Title: High-affinity branched-chain amino acid transport system permease protein LivM (livM) in Escherichia coli

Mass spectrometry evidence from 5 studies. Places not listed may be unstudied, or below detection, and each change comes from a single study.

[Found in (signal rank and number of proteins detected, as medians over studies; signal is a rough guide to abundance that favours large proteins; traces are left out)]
- cultured cells — no. 1300 of 2000 (4 studies, 920 to 1600)

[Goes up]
- aerobic vs anaerobic growth, wild type — uropathogenic Escherichia coli CFT073 cells grown in MOPS glucose minimal medium — 1.6× (n=3)
- aerobic vs anaerobic growth, wild type — Escherichia coli K-12 MG1655 cells grown in MOPS glucose minimal medium — 7.9× (n=3)
- sdsR deletion vs wild type — Escherichia coli K-12 MG1655 cells grown in Gutnick minimal medium and nitrogen-starved for 24 h — 1.4× (n=3)
- hfq deletion vs wild type — Escherichia coli K-12 MG1655 cells grown in Gutnick minimal medium and nitrogen-starved for 24 h — 1.5× (n=3)

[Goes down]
- fur deletion vs wild type, anaerobic growth — uropathogenic Escherichia coli CFT073 cells grown in MOPS glucose minimal medium — 1.6× (n=3)
- fur ryhB double deletion vs wild type, anaerobic growth — uropathogenic Escherichia coli CFT073 cells grown in MOPS glucose minimal medium — 1.7× (n=3)
- argR deletion vs wild type, both in glucose — Escherichia coli BW25113 cells grown in M9 minimal medium — 1.7× (n=3)
- glucose plus casamino acids vs glucose only, wild type — Escherichia coli BW25113 cells grown in M9 minimal medium — quantified only in WT glucose (n=3)
- glucose plus casamino acids vs glucose only, argR deletion — Escherichia coli BW25113 cells grown in M9 minimal medium — quantified only in argR glucose (n=3)